Lipids of the mouse gastroesophageal junction on a chow diet

Male C57BL/6 mice were kept on standard chow with plain drinking water for 9 months as the control arm of a diet study of early Barrett's esophagus. Gastroesophageal junction tissue was extracted with methanol/MTBE and analysed by untargeted reversed-phase LC-MS in positive ion mode. The standard chow gets most of its energy from carbohydrate, and its fat comes from fish meal, vegetable oils and canola oil.

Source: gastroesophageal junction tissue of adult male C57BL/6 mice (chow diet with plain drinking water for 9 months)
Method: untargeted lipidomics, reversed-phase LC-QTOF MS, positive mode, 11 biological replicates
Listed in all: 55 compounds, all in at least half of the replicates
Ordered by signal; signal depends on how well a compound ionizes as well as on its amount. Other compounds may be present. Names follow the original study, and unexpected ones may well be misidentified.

| Rank | Molecule |
| --- | --- |
| 1 | PC 16:0_18:1 |
| 2 | PC 34:2 |
| 3 | PC 18:1_18:1 |
| 4 | LPC 16:0 |
| 5 | PC 16:0_22:6 |
| 6 | TG 16:0_18:1_18:1 |
| 7 | TG 16:0_18:1_18:2 |
| 8 | PC 38:5 |
| 9 | TG 16:0_16:1_18:1 |
| 10 | LPE O-16:1 |
| 11 | SM 34:2;O2 |
| 12 | TG 18:1_18:1_18:1 |
| 13 | LPC 20:1 |
| 14 | TG 16:1_18:1_18:2 |
| 15 | LPE O-18:1 |
| 16 | TG 16:0_16:1_18:2 |
| 17 | LPC 16:1 |
| 18 | LPC O-16:1 |
| 19 | LPE 16:0 |
| 20 | TG 18:0_18:1_18:1 |
| 21 | PC 20:3_20:3 |
| 22 | TG 14:0_16:0_18:2 |
| 23 | TG 16:0_16:0_18:1 |
| 24 | TG 16:0_18:0_18:1 |
| 25 | PC O-36:2 |
| 26 | TG 14:0_16:0_18:1 |
| 27 | PC 36:2 |
| 28 | PC O-32:1 |
| 29 | Sphingosine |
| 30 | PC 15:1_18:2 |
| 31 | PE O-16:2_20:2 |
| 32 | PE O-18:1_18:2 |
| 33 | HexCer 18:1;O2/16:1 |
| 34 | LPE O-18:3 |
| 35 | DG 18:1_18:1 |
| 36 | PC 15:1_20:4 |
| 37 | PI 36:1 |
| 38 | TG 16:0_16:0_18:0 |
| 39 | PC 36:6 |
| 40 | SM 33:2;O3 |
| 41 | LPC 24:4 |
| 42 | PC O-30:1 |
| 43 | PI 34:1 |
| 44 | LPC 22:3 |
| 45 | DG 16:0_18:1 |
| 46 | PC O-40:6 |
| 47 | PC 12:0_18:1 |
| 48 | LPE O-20:3 |
| 49 | LPC 16:2 |
| 50 | PC 42:8 |
| 51 | PE O-16:1/16:1 |
| 52 | PI 36:3 |
| 53 | PI 38:4 |
| 54 | DG 18:2_18:3 |
| 55 | PI 38:5 |

Phosphatidylcholines with palmitate and oleate lead the list, followed by LPC 16:0 and several oleate-rich triacylglycerols. Ether lysophospholipids such as LPE O-16:1 and LPE O-18:1 also rank high. Positive-mode response differs between lipid classes, so intensities are best compared within a class.